**1-Cys peroxiredoxin A (Os07g0638300), Oryza sativa**

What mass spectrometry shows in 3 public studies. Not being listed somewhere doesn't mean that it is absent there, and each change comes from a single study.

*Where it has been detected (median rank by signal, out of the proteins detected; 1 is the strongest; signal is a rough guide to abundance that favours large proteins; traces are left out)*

- seed; rank 89 of 6000 (1 study)
- cultured cells; rank 710 of 1900 (1 study)

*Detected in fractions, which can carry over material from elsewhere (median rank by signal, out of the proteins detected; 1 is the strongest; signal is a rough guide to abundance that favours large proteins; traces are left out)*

- mature grain, starch granules; rank 37 of 1200 (1 study)

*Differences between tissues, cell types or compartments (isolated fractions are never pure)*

- seed vs leaf [Oryza sativa]: 120x higher (n=3)